Title: Retinoblastoma-like protein 1 (RBL1), Homo sapiens

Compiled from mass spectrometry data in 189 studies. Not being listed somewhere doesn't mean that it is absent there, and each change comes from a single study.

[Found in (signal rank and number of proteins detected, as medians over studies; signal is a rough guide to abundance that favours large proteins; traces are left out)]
* PEO1 cells [no. 330 of 6300 (1 study)]
* KYSE-270 cells [no. 680 of 8300 (1 study)]
* OVCAR-3 cells [no. 890 of 7300 (1 study)]
* HFF-1 cells (Homo sapiens with Monkeypox virus) [no. 590 of 3000 (1 study)]
* VCaP cells [no. 990 of 7100 (1 study)]
* sputum [no. 640 of 2600 (1 study)]
* SU.86.86 cells [no. 1100 of 7900 (1 study)]
* OV81.2 cells [no. 1100 of 7200 (1 study)]
* prostate cancer cells [no. 1300 of 9600 (1 study)]
* HEK293A cells [no. 860 of 4400 (1 study)]
* COR-L24 cells [no. 1200 of 8500 (1 study)]
* HFF-1 cells [no. 920 of 4200 (2 studies, 600 to 1200)]
* OV231 cells [no. 1600 of 7200 (1 study)]
* TT cells [no. 1700 of 8100 (1 study)]
* lung alveoli [no. 790 of 1700 (1 study)]
* PNT1A cells [no. 1500 of 5300 (1 study)]
* DU145 cells [no. 1700 of 6000 (1 study)]
* HEK293T cells (Homo sapiens with Severe acute respiratory syndrome coronavirus 2) [no. 1700 of 5200 (1 study)]
* Ewing sarcoma cells [no. 2200 of 7300 (1 study)]
* U-87 MG cells [no. 2300 of 7400 (1 study)]
* THP-1 cells (Homo sapiens with Semliki Forest virus) [no. 2100 of 4900 (1 study)]
* PC-3 cells [no. 2700 of 7500 (4 studies, 770 to 5200)]
* LM2 cells [no. 2700 of 7400 (1 study)]
* OCI-Ly1 cells [no. 2800 of 7900 (1 study)]
* JeKo-1 cells [no. 2400 of 5500 (1 study)]
* HaCaT cells [no. 2800 of 7100 (2 studies, 2600 to 3100)]
* LX-2 cells [no. 2900 of 7300 (2 studies, 1300 to 4500)]
* fibroblasts (Homo sapiens with Human betaherpesvirus 5) [no. 2900 of 6900 (1 study)]
* A549-ACE2 cells (Homo sapiens with Severe acute respiratory syndrome coronavirus 2) [no. 2700 of 5700 (3 studies, 520 to 4200)]
* 143B cells [no. 2400 of 4500 (1 study)]
* HepG2 cells [no. 3300 of 7800 (5 studies, 1900 to 5700)]
* GAMG cells [no. 3200 of 7400 (1 study)]
* heart left ventricle [no. 2800 of 5500 (1 study)]
* D283 Med cells [no. 3800 of 9600 (1 study)]
* THP-1 cells [no. 3000 of 5900 (3 studies, 1700 to 4600)]
* luminal progenitor cells [no. 3100 of 5800 (1 study)]
* HaCaT cells (Homo sapiens with Human alphaherpesvirus 1) [no. 3100 of 5800 (1 study)]
* ERα-CALUX cells [no. 2800 of 4700 (1 study)]
* A2780 cells [no. 2900 of 4900 (1 study)]
* 22Rv1 cells [no. 3300 of 6300 (2 studies, 1500 to 5000)]
* LNCaP AI cells [no. 3400 of 6700 (1 study)]
* MOLT-4 cells [no. 3000 of 5000 (1 study)]
* cultured breast cell line [no. 3500 of 6900 (1 study)]
* RCC4 cells [no. 3400 of 6300 (1 study)]
* K562 cells [no. 3600 of 7300 (5 studies, 1700 to 5300)]
* SNU-C5 cells (Homo sapiens with Escherichia coli) [no. 4100 of 9100 (1 study)]
* SCaBER cells [no. 3200 of 5400 (1 study)]
* RKO cells [no. 3800 of 7400 (1 study)]
* OVSAHO cells [no. 3100 of 5000 (1 study)]
* SK-N-BE(2) cells [no. 3400 of 6000 (1 study)]
* MM.1S cells [no. 4000 of 7600 (2 studies)]
* SNU-C5 cells [no. 4100 of 8000 (1 study)]
* LNCaP cells [no. 4000 of 7400 (2 studies, 2200 to 5800)]
* HFFF-TERT fibroblasts (Homo sapiens with human cytomegalovirus) [no. 3500 of 5800 (1 study)]
* UM-UC-3 cells [no. 3300 of 5200 (1 study)]
* Ishikawa cells [no. 3800 of 6800 (1 study)]
* induced pluripotent stem cells [no. 4100 of 7900 (1 study)]
* K029A cells [no. 3700 of 6300 (1 study)]
* KBM-7 cells [no. 4100 of 7500 (1 study)]
* placenta barrier model [no. 4000 of 7200 (1 study)]
* A549-ACE2 cells [no. 3600 of 5700 (2 studies, 3500 to 3800)]
* U2OS cells [no. 4200 of 7600 (5 studies, 3700 to 4600)]
* BLM cells [no. 4200 of 7700 (1 study)]
* Huh7 cells [no. 4400 of 8500 (4 studies, 890 to 6600)]
* MDA-MB-231 cells [no. 3700 of 5900 (13 studies, middle half 2800 to 4300)]
* NCI-H1568 cells [no. 4100 of 7200 (1 study)]
* GSC456 glioblastoma stem cells [no. 4100 of 7000 (1 study)]
* SUM159PT cells [no. 4200 of 7200 (1 study)]
* SK-MEL-28 cells [no. 5100 of 11000 (1 study)]
* A375 cells [no. 4300 of 7600 (2 studies, 4100 to 4500)]
* HEK293 Flp-In cells [no. 4600 of 8400 (1 study)]
* HEK293 cells [no. 4400 of 7900 (8 studies, middle half 3700 to 5700)]
* HL-60 cells [no. 3900 of 5900 (1 study)]
* RC-K8 cells [no. 4500 of 7800 (1 study)]
* Jurkat cells [no. 4600 of 8100 (2 studies, 3900 to 5300)]
* T-ALL cells [no. 4500 of 7500 (1 study)]
* JJN-3 cells [no. 4800 of 8400 (1 study)]
* A549 cells [no. 4700 of 8100 (6 studies, 390 to 6400)]
* NCI-H929 cells [no. 4900 of 8500 (1 study)]
* OECM-1 cells [no. 4400 of 6700 (1 study)]
* HT-29 cells [no. 4700 of 7500 (1 study)]
* HCT116 cells [no. 5000 of 8700 (5 studies, 4400 to 5400)]
* NALM-6 cells [no. 5000 of 8100 (1 study)]
* fibroblasts [no. 4500 of 6800 (1 study)]
* osteosarcoma cells [no. 4700 of 7100 (1 study)]
* HMC3 cells [no. 5000 of 8200 (1 study)]
* giant cell tumor of bone cells [no. 4700 of 7000 (1 study)]
* HEK293T cells [no. 4900 of 7400 (12 studies, middle half 4000 to 5000)]
* lymphoma cell lines [no. 5500 of 9100 (1 study)]
* 1321N1 cells [no. 6000 of 11000 (1 study)]
* A549 cells (Homo sapiens with Influenza A virus) [no. 5400 of 8600 (1 study)]
* U937 cells [no. 5100 of 7300 (1 study)]
* LS1034 cells [no. 5300 of 7900 (1 study)]
* SK-MEL-2 cells [no. 5400 of 8000 (1 study)]
* LS180 cells [no. 6300 of 11000 (1 study)]
* HT-1080 cells [no. 5700 of 8500 (2 studies, 5300 to 6000)]
* SW480 cells [no. 5700 of 8500 (3 studies, 3900 to 6000)]
* PANC-1 cells [no. 5700 of 8400 (1 study)]
* SH-SY5Y cells [no. 6000 of 9400 (1 study)]
* NCI-H660 cells [no. 6100 of 9500 (1 study)]
* cultured cancer cells [no. 5800 of 8300 (1 study)]
* LPS141 cells [no. 5800 of 8200 (1 study)]
* MV4-11 cells [no. 5800 of 8400 (2 studies, 5100 to 6600)]
* MDA-MB-468 cells [no. 6800 of 11000 (1 study)]

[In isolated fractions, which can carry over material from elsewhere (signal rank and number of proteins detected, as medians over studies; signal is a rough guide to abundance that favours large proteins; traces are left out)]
* SHEP21N cells, membranes [no. 390 of 3200 (1 study)]
* IMR-90 cells, soluble fraction [no. 1500 of 7100 (1 study)]

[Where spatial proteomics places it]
* nucleus [U2OS cells, NCI-H1975 cells, NCI-H2009 cells, HEK293 cells]
* nucleosol [HCC827 cells, MCF7 cells, NCI-H322 cells]

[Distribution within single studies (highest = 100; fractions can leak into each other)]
* urinary tract cancer cells 100, bone cancer cell lines 85, haematopoietic and lymphoid cancer cell lines 77, esophagus cancer cell lines 75, down to autonomic ganglia cancer cell lines 28
* KYSE-270 cells 100, SU.86.86 cells 60, COR-L24 cells 51, TT cells 41

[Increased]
* human A549-ACE2 cells | DZNep vs vehicle, mock-infected | quantified only in mock DZNep (n=4)
* primary B cells isolated from human peripheral blood and cultured | EBV infection (2 days) vs uninfected | 2.2x (n=3)
* primary B cells isolated from human peripheral blood and cultured | EBV infection (4 days) vs uninfected | 4.6x (n=3)
* primary B cells isolated from human peripheral blood and cultured | EBV infection (7 days) vs uninfected | 3.7x (n=3)
* primary B cells isolated from human peripheral blood and cultured | EBV infection (14 days) vs uninfected | 2.7x (n=3)
* primary B cells isolated from human peripheral blood and cultured | EBV infection (28 days) vs uninfected | 2.6x (n=3)
* human hTERT-RPE-1 cells synchronised with palbociclib | 6 h (S phase) vs 0 h after release from palbociclib arrest | 1.4x (n=2)
* human hTERT-RPE-1 cells synchronised with palbociclib | 10 h (G2) vs 0 h after release from palbociclib arrest | 1.6x (n=2)
* human hTERT-RPE-1 cells synchronised with palbociclib | 15 h (M/early G1) vs 0 h after release from palbociclib arrest | 1.7x (n=2)
* early-stage non-small cell lung cancer tumours | squamous cell carcinoma vs adenocarcinoma | 1.3x (n=32)
* early-stage non-small cell lung cancer tumours | large cell carcinoma vs adenocarcinoma | 1.4x (n=22)
* early-stage non-small cell lung cancer tumours | large cell neuroendocrine carcinoma vs adenocarcinoma | 1.8x (n=10)
* human MDA-MB-231 triple-negative breast cancer cells | cisplatin-resistant vs cisplatin-sensitive | 1.6x (n=3)
* human MDA-MB-231 breast cancer cells | CX-5461 (18 h) vs untreated | 1.6x (n=5)
* human U1 promonocytic cells latently infected with HIV-1 | prostratin vs untreated | 1.6x (n=3)
* human U937 promonocytic cells | prostratin vs untreated | 1.4x (n=3)

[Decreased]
* human 1BR3-hTERT immortalized fibroblasts | 6 Gy irradiation (48 h) vs untreated, in PBRM1 knockout cells | 4.1x (n=2)
* human A375 melanoma cells | gemcitabine (20 nM, 24 h) vs untreated | 3x (n=3)
* human A375 melanoma cells | vemurafenib (24 h) vs untreated | 2.3x (n=3)
* human A375 melanoma cells | riboflavin-deficient vs 1 µM riboflavin medium, 144 h | 1.7x (n=5)
* human A431 epidermoid carcinoma cells | gefitinib (48 h) vs untreated, both with control siRNA | 1.6x (n=3)
* human A431 epidermoid carcinoma cells | gefitinib (48 h) vs untreated, both with BCL6 siRNA | 1.3x (n=3)
* human A549-ACE2 cells | SARS-CoV-2 infection (24 h) vs uninfected | 1.3x (n=2)
* cultured human cells | covalent PIN1 inhibitor CL41 vs DMSO | 1.4x (n=2)
* human DU145 prostate cancer cells | menadione vs untreated | 1.6x (n=4)
* human HCC827 lung adenocarcinoma cells | gefitinib-resistant HCC827/GR vs parental HCC827 | quantified only in HCC827 parental (n=3)
* human HCT-116 colon cancer cells | CB039 (24 h) vs DMSO | 1.7x (n=4)
* human HEK293 wild-type cells | hypoxia (1% O2, 1 week) vs normoxia (21% O2) | quantified only in Normoxia (n=3)
* human HEK293T cells | chronic heat stress 39 °C for 4 days vs 37 °C, wild type | 2.1x (n=3)
* human HEK293T cells | chronic heat stress 39 °C for 4 days vs 37 °C, Hsp90α knockout | 1.7x (n=3)
* human HFFF-TERT telomerase-immortalised foreskin fibroblasts | MVA infection with cytosine arabinoside (18 h) vs mock-infected | 1.8x (n=2)
* human HMC3 microglial cells | Torin2 (24 h) vs DMSO | 1.8x (n=3)
* human HT29 colorectal cancer cells | PHD2 and GSTP1 double knockout vs control | 1.7x (n=3)
* NP-40-insoluble fraction of human IMR90 lung fibroblasts | replicative senescent vs proliferative | 2.2x (n=4)
* NP-40-insoluble fraction of human IMR90 lung fibroblasts | replicative senescent vs proliferative, both ATP-supplemented | 2.5x (n=4)
* total lysate of human IMR90 lung fibroblasts | replicative senescent vs proliferative | 1.8x (n=4)
* proliferative early-passage human IMR90 lung fibroblasts | Inflachromene (5 days) vs untreated | quantified only in untreated (n=3)
* proliferative early-passage human IMR90 lung fibroblasts | DMAG-17 (3 days) vs untreated | 1.9x (n=3)
* proliferative early-passage human IMR90 lung fibroblasts | serum starvation (0.01% FBS, 1 day) vs complete medium | quantified only in untreated (n=3)
* proliferative early-passage human IMR90 lung fibroblasts | hydrogen peroxide (2 h, lysed 24 h later) vs untreated | 2.2x (n=3)
* human IMR90 lung fibroblasts | replicative senescence vs proliferative cells | 1.7x (n=4)
* H9 human embryonic stem cells differentiating into induced neurons by NGN2 induction | day 1 vs day 0 of neuronal differentiation | 1.4x (n=2)
* H9 human embryonic stem cells differentiating into induced neurons by NGN2 induction | day 2 vs day 0 of neuronal differentiation | 1.6x (n=2)
* H9 human embryonic stem cells differentiating into induced neurons by NGN2 induction | day 6 vs day 0 of neuronal differentiation | 1.4x (n=2)
* H9 human embryonic stem cells differentiating into induced neurons by NGN2 induction | day 8 vs day 0 of neuronal differentiation | 2.1x (n=2); this study has 2 more such comparisons
* human iPSC-derived cells carrying doxycycline-inducible NGN2, cultured feeder-free | day 7 of neuronal induction vs undifferentiated iPSCs | quantified only in iPSC (n=3)
* human iPSC-derived cells carrying doxycycline-inducible NGN2, cultured feeder-free | day 14 of neuronal induction vs undifferentiated iPSCs | quantified only in iPSC (n=3)
* human induced pluripotent stem cells differentiated into keratinocytes in culture | day 17 of differentiation vs day 0 | quantified only in Day 0 (n=5)
* human MDA-MB-231 breast cancer cells | CD44 siRNA knockdown vs control | 1.8x (n=3)
* human MDA-MB-231 breast cancer cells | palbociclib (7 days) vs DMSO, in serum-containing medium | 2.3x (n=2)
* human MDA-MB-231 breast cancer cells | palbociclib (7 days) vs DMSO, serum-free medium for the last 24 h | 2.2x (n=3)
* Mel-167 circulating melanoma tumor cell line with doxycycline-inducible CTTN shRNA | doxycycline-induced CTTN knockdown vs uninduced | 2.7x (n=3)
* human MM.1S multiple myeloma cells | palbociclib (24 h) vs DMSO | 2x (n=2)
* human MM.1S multiple myeloma cells | YKL-06-102 (24 h) vs DMSO | 1.7x (n=2)
* human NCI-H1944 lung adenocarcinoma cells | IFN-γ (48 h) vs no IFN-γ, both with PTP4A1 siRNA | 1.3x (n=3)
* human OMM2.5 uveal melanoma cells expressing Cas9 with a doxycycline-inducible CDS2 sgRNA | doxycycline-induced CDS2 knockout vs DMSO vehicle | 1.6x (n=3)
* human PANC-1 pancreatic cancer cells | RMC-7977 (24 h) vs DMSO | 2.1x (n=3)
* human PANC-1 pancreatic cancer cells | RMC-7977 (168 h) vs DMSO | 3.1x (n=3)
* human PaTu-8902 pancreatic cancer cells | 5 uM brequinar (24 h) vs DMSO | 1.4x (n=3)
* human PaTu-8902 pancreatic cancer cells | 500 nM brequinar (7 days) vs DMSO | 1.4x (n=3)
* human PaTu-8988T pancreatic cancer cells | 5 uM brequinar (24 h) vs DMSO | 1.7x (n=3)
* human PC3 cells | compound T (48 h) vs DMSO | 7.5x (n=3)
* human RC-K8 lymphoma cell clones | ZNF217 knockout vs wild type | 1.5x (n=4)
* human SH-SY5Y neuroblastoma cells | differentiation for 10 days vs undifferentiated, wild type | quantified only in WT undifferentiated (n=3)
* human SW1222 colorectal cancer cells | hypoxia vs normoxia, both at pH 6.4 | 2.3x (n=3)
* human SW1222 colorectal cancer cells | acidic pH 6.4 vs pH 7.4, both in hypoxia | 2.5x (n=3)
* human U2OS osteosarcoma cells | Nutlin-3a (24 h) vs DMSO, in parental cells | 2.8x (n=10)

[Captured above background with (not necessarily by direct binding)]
* anti-p62 immunoprecipitates from human A549 cells vs IgG control immunoprecipitates from human A549 cells | p62 pull-down vs IgG control, untreated cells | 5.2x (n=4)
* biotinylated DNA pull-downs from nuclear extracts of human glioblastoma stem cells | IQGAP3 promoter region 2 DNA pull-down vs control pull-down | 6.9x (n=2)
* anti-IGF2BP3 or control IgG immunoprecipitates from human HCT116 cells | anti-IGF2BP3 pull-down vs control IgG, DMSO vehicle | 79x (n=3)
* anti-IGF2BP3 or control IgG immunoprecipitates from human HCT116 cells | anti-IGF2BP3 pull-down vs control IgG, tunicamycin | 110x (n=3)
* anti-IGF2BP3 or control IgG immunoprecipitates from human HCT116 cells | anti-IGF2BP3 pull-down with RNase wash vs control IgG, DMSO vehicle | 89x (n=3)
* streptavidin pull-downs of biotinylated proteins from human HEK293T cells | C-terminal BirA-PAX3-FOXO1 proximity labelling vs BirA alone | quantified only in C-BirA PAX3-FOXO1 (n=4)
* streptavidin pull-downs of biotinylated proteins from human HEK293T cells expressing BioID-Myc constructs | BioID-Myc-EYA4 pull-down vs BioID-Myc alone | 3.5x (n=4)
* BioID streptavidin pull-downs from human HEK293T cells | TRMT112-BirA* pull-down vs eGFP-BirA* | quantified only in TRMT112 WT (n=5)
* acyl-biotin exchange pull-downs from human HEK293T cells | with hydroxylamine vs without hydroxylamine | quantified only in with hydroxylamine (n=2)
* streptavidin pull-downs of biotinylated proteins from human HEK293T cells expressing miniTurbo fusions | NRF2 E79Q miniTurbo pull-down vs NLS-miniTurbo control | quantified only in NRF2 E79Q (n=3)

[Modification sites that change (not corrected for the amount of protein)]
* S1009 phosphorylation (P28749): human PANC-1 pancreatic carcinoma cells | vvDD-IL2 vaccinia virus infection vs mock | 1.5x lower (n=4)
* S1009 phosphorylation (P28749): human pluripotent stem cells differentiating into cerebral organoids | 8 days vs 0 min of differentiation | 1.5x lower (n=4)
* S1037 phosphorylation (P28749): human A549-ACE2 cells | SARS-CoV-2 infection (24 h) vs mock | 1.6x lower (n=3)
* S1037 phosphorylation (P28749): human BL-2 Burkitt lymphoma cells | 30 min anti-IgM stimulation vs unstimulated, both with DMSO solvent | 1.5x lower (n=2)
* S1037 phosphorylation (P28749): human OVCAR5 ovarian cancer cells | cisplatin for 24 h vs untreated, V5 control cells | 1.9x higher (n=4)
* S1037 phosphorylation (P28749): human OVCAR5 ovarian cancer cells | cisplatin for 24 h vs untreated, V5-CT45 cells | 3.5x higher (n=4)
* S1041 phosphorylation (P28749): human BL-2 Burkitt lymphoma cells | 30 min anti-IgM stimulation vs unstimulated, both with DMSO solvent | 1.6x lower (n=2)
* S1041 phosphorylation (P28749): human cardiac myocytes (HCM) in culture | 10% serum (10 min) vs untreated | 49x lower (n=4)
* S1041 phosphorylation (P28749): FACS-sorted erythroid cells from in vitro differentiation of human CD34+ hematopoietic stem and progenitor cells | orthochromatic stage vs polychromatophilic stage | 5.3x lower (n=4)
* S1041 phosphorylation (P28749): human NCI-H358 lung cancer cells | MRTX1257 (24 h) vs DMSO | 2.2x lower (n=4)
* S1041 phosphorylation (P28749): human Jurkat T cells | activation for 6 h vs unstimulated | 1.6x lower (n=3)
* S1041 phosphorylation (P28749): human MIA PaCa-2 pancreatic cancer cells | MRTX1257 (24 h) vs DMSO | 1.8x lower (n=4)
* S1041 phosphorylation (P28749): human OVCAR5 ovarian cancer cells | cisplatin for 24 h vs untreated, V5-CT45 cells | 2.1x higher (n=4)
* S1041 phosphorylation (P28749): human retinal pigment epithelial cells | USP7 inhibitor (2 h) vs untreated | 1.7x lower (n=3)
* S1041 phosphorylation (P28749): human retinal pigment epithelial cells | USP7 inhibitor (4 h) vs untreated | 1.7x lower (n=2)
* S1041 phosphorylation (P28749): human retinal pigment epithelial cells | okadaic acid vs untreated | 1.3x lower (n=3)
* S1041 phosphorylation (P28749): human RPE1 epithelial cells | DYRK1B-SFB overexpression (doxycycline, 36 h) vs DYRK1B control line | 13x lower (n=2)
* S1041 phosphorylation (P28749): human RPE-1 retinal pigment epithelial cells | DYRK1A(WT)-SFB overexpression vs parental | 5x lower (n=4)
* S1041 phosphorylation (P28749): human RPE-1 retinal pigment epithelial cells | kinase-dead DYRK1A(K188R)-SFB vs wild-type DYRK1A-SFB overexpression | 4.4x higher (n=4)
* S1041 phosphorylation (P28749): human pluripotent stem cells differentiating into cerebral organoids | 8 days vs 0 min of differentiation | 1.5x lower (n=4)
* S1041 phosphorylation (P28749): CMAS knockout THP-1 macrophages stimulated with LPS | lipid-tethered Siglec-9 glycopolypeptide vs vehicle, both with LPS for 5 min | 1.5x lower (n=3)
* S640 phosphorylation (P28749): human RPE1 epithelial cells | DYRK1B-SFB overexpression (doxycycline, 36 h) vs DYRK1B control line | 1.8x lower (n=2)
* S640 phosphorylation (P28749): human RPE-1 retinal pigment epithelial cells | DYRK1A(WT)-SFB overexpression vs parental | 5.5x lower (n=4)
* S640 phosphorylation (P28749): human RPE-1 retinal pigment epithelial cells | kinase-dead DYRK1A(K188R)-SFB vs wild-type DYRK1A-SFB overexpression | 5.2x higher (n=4)
* S640 phosphorylation (P28749): human U251 glioblastoma cells | 10 µM ALGERNON (72 h) vs untreated | 1.5x higher (n=4)
* S650 phosphorylation (P28749): human BL-2 Burkitt lymphoma cells | 30 min anti-IgM stimulation vs unstimulated, both with DMSO solvent | 3x lower (n=2)
* S650 phosphorylation (P28749): human NCI-H358 lung cancer cells | MRTX1257 (24 h) vs DMSO | 3.2x lower (n=4)
* S650 phosphorylation (P28749): human MIA PaCa-2 pancreatic cancer cells | MRTX1257 (24 h) vs DMSO | 2.7x lower (n=4)
* S650 phosphorylation (P28749): human retinal pigment epithelial cells | USP7 inhibitor (2 h) vs untreated | 2.3x lower (n=3)
* S650 phosphorylation (P28749): human retinal pigment epithelial cells | USP7 inhibitor (4 h) vs untreated | 2.3x lower (n=2)
* S650 phosphorylation (P28749): human RPE1 epithelial cells | DYRK1B-SFB overexpression (doxycycline, 36 h) vs DYRK1B control line | 2.3x lower (n=2)
* S650 phosphorylation (P28749): human RPE-1 retinal pigment epithelial cells | DYRK1A(WT)-SFB overexpression vs parental | 7.8x lower (n=4)
* S650 phosphorylation (P28749): human RPE-1 retinal pigment epithelial cells | kinase-dead DYRK1A(K188R)-SFB vs wild-type DYRK1A-SFB overexpression | 6.3x higher (n=4)
* S650 phosphorylation (P28749): human pluripotent stem cells differentiating into cerebral organoids | 8 days vs 0 min of differentiation | 1.4x lower (n=4)
* S650 phosphorylation (P28749): human SW837 colorectal cancer cells | MRTX1257 (24 h) vs DMSO | 1.8x lower (n=4)
* S650 phosphorylation (P28749): CMAS knockout THP-1 macrophages stimulated with LPS | lipid-tethered Siglec-9 glycopolypeptide vs vehicle, both with LPS for 5 min | 1.8x lower (n=3)
* S749 phosphorylation (P28749): human HCT116 cells | Salmonella infection (30 min) vs uninfected | 2.1x higher (n=3)
* S749 phosphorylation (P28749): human HCT116 cells | Salmonella infection (2 h) vs uninfected | 1.6x higher (n=3)
* S749 and/or S762 phosphorylation (P28749): FACS-sorted erythroid cells from in vitro differentiation of human CD34+ hematopoietic stem and progenitor cells | orthochromatic stage vs polychromatophilic stage | 7.8x lower (n=4)
* S749 and/or S762 phosphorylation (P28749): human Jurkat T cells | activation for 18 h vs unstimulated | 1.6x lower (n=3)
* S749 and/or S762 phosphorylation (P28749): human T47D breast cancer cells | BYL719-resistant pools vs parental sensitive cells | 8.4x higher (n=3)
* S762 phosphorylation (P28749): human DLD-1 cells | 10% serum (10 min) vs untreated | 1.6x lower (n=4)
* S762 phosphorylation (P28749): human NCI-H358 lung cancer cells | MRTX1257 (24 h) vs DMSO | 2x lower (n=4)
* S762 phosphorylation (P28749): human HaCaT cells | 10% serum (10 min) vs untreated | 2.6x lower (n=4)
* S762 phosphorylation (P28749): human PANC-1 pancreatic carcinoma cells | vvDD-IL2 vaccinia virus infection vs mock | 2.1x lower (n=4)
* S964 phosphorylation (P28749): human BL-2 Burkitt lymphoma cells | 30 min anti-IgM stimulation vs unstimulated, both with DMSO solvent | 1.5x lower (n=2)
* S964 phosphorylation (P28749): human RPE-1 retinal pigment epithelial cells | DYRK1A(WT)-SFB overexpression vs parental | 2.3x lower (n=4)
* S964 phosphorylation (P28749): human RPE-1 retinal pigment epithelial cells | kinase-dead DYRK1A(K188R)-SFB vs wild-type DYRK1A-SFB overexpression | 2.8x higher (n=4)
* S964 phosphorylation (P28749): human pluripotent stem cells differentiating into cerebral organoids | 8 days vs 0 min of differentiation | 1.4x lower (n=4)
* S975 phosphorylation (P28749): human BL-2 Burkitt lymphoma cells | 30 min anti-IgM stimulation vs unstimulated, both with DMSO solvent | 1.4x lower (n=2)
* S975 phosphorylation (P28749): human NCI-H358 lung cancer cells | MRTX1257 (24 h) vs DMSO | 2.9x lower (n=4)
* S975 phosphorylation (P28749): human MIA PaCa-2 pancreatic cancer cells | MRTX1257 (24 h) vs DMSO | 2.4x lower (n=4)
* S975 phosphorylation (P28749): human PANC-1 pancreatic carcinoma cells | vvDD-IL2 vaccinia virus infection vs mock | 1.4x lower (n=4)
* S975 phosphorylation (P28749): human RPE-1 retinal pigment epithelial cells | DYRK1A(WT)-SFB overexpression vs parental | 5.4x lower (n=4)
* S975 phosphorylation (P28749): human RPE-1 retinal pigment epithelial cells | kinase-dead DYRK1A(K188R)-SFB vs wild-type DYRK1A-SFB overexpression | 4.8x higher (n=4)
* S988 phosphorylation (P28749): human 5637 bladder cancer cells | hypoxia and glucose deprivation vs normoxia and glucose-replete | 3.2x lower (n=3)
* S988 phosphorylation (P28749): human NCI-H358 lung cancer cells | MRTX1257 (24 h) vs DMSO | 2.3x lower (n=4)
* S988 phosphorylation (P28749): human MIA PaCa-2 pancreatic cancer cells | MRTX1257 (24 h) vs DMSO | 2x lower (n=4)
* S988 phosphorylation (P28749): human OVCAR5 ovarian cancer cells | cisplatin for 24 h vs untreated, V5 control cells | quantified only in V5 cisplatin 24h (n=4)
* S988 phosphorylation (P28749): human SW837 colorectal cancer cells | MRTX1257 (24 h) vs DMSO | 1.4x lower (n=4)
* T332 phosphorylation (P28749): human MIA PaCa-2 pancreatic cancer cells | MRTX1257 (24 h) vs DMSO | 2.2x lower (n=4)
* T332 phosphorylation (P28749): human ML-1 cells | 10% serum (10 min) vs untreated | 1.9x lower (n=4)
* T332 phosphorylation (P28749): human RPE-1 retinal pigment epithelial cells | DYRK1A(WT)-SFB overexpression vs parental | 2.3x lower (n=4)
* T332 phosphorylation (P28749): human RPE-1 retinal pigment epithelial cells | kinase-dead DYRK1A(K188R)-SFB vs wild-type DYRK1A-SFB overexpression | 2x higher (n=4)
* T369 phosphorylation (P28749): human 5637 bladder cancer cells | hypoxia and glucose deprivation vs normoxia and glucose-replete | 1.8x lower (n=3)
* T369 phosphorylation (P28749): human BL-2 Burkitt lymphoma cells | 30 min anti-IgM stimulation vs unstimulated, both with DMSO solvent | 2x lower (n=2)
* T369 phosphorylation (P28749): human NCI-H358 lung cancer cells | MRTX1257 (24 h) vs DMSO | 1.9x lower (n=4)
* T369 phosphorylation (P28749): human MIA PaCa-2 pancreatic cancer cells | MRTX1257 (24 h) vs DMSO | 2x lower (n=4)
* T369 phosphorylation (P28749): human MM.1S multiple myeloma cells | 18 nM carfilzomib (24 h) vs DMSO | 5.1x lower (n=3)
* T369 phosphorylation (P28749): human retinal pigment epithelial cells | okadaic acid vs untreated | 1.4x higher (n=3)
* T369 phosphorylation (P28749): human RPE1 epithelial cells | DYRK1B-SFB overexpression (doxycycline, 36 h) vs DYRK1B control line | 1.8x lower (n=2)
* T369 phosphorylation (P28749): human RPE-1 retinal pigment epithelial cells | DYRK1A(WT)-SFB overexpression vs parental | 7.7x lower (n=4)
* T369 phosphorylation (P28749): human RPE-1 retinal pigment epithelial cells | kinase-dead DYRK1A(K188R)-SFB vs wild-type DYRK1A-SFB overexpression | 7.2x higher (n=4)
* T369 phosphorylation (P28749): human pluripotent stem cells differentiating into cerebral organoids | 8 days vs 0 min of differentiation | 1.6x lower (n=4)
* T369 phosphorylation (P28749): human SW837 colorectal cancer cells | MRTX1257 (24 h) vs DMSO | 1.5x lower (n=4)
* T385 phosphorylation (P28749): human BL-2 Burkitt lymphoma cells | 30 min anti-IgM stimulation vs unstimulated, both with DMSO solvent | 1.7x lower (n=2)
* T385 phosphorylation (P28749): human NCI-H358 lung cancer cells | MRTX1257 (24 h) vs DMSO | 1.4x lower (n=4)
* T385 phosphorylation (P28749): human OVCAR-8 ovarian cancer cells | brigatinib (2.5 µM, 24 h) vs untreated | 2x lower (n=3)
* T385 phosphorylation (P28749): human retinal pigment epithelial cells | okadaic acid vs untreated | 1.8x higher (n=3)
* T385 phosphorylation (P28749): human RPE1 epithelial cells | DYRK1B-SFB overexpression (doxycycline, 36 h) vs DYRK1B control line | 2.1x lower (n=2)
* T385 phosphorylation (P28749): human pluripotent stem cells differentiating into cerebral organoids | 4 days vs 0 min of differentiation | 1.3x lower (n=4)
* T385 phosphorylation (P28749): human SW837 colorectal cancer cells | MRTX1257 (24 h) vs DMSO | 1.4x lower (n=4)
* T915 phosphorylation (P28749): human BL-2 Burkitt lymphoma cells | 30 min anti-IgM stimulation vs unstimulated, both with DMSO solvent | 1.4x lower (n=2)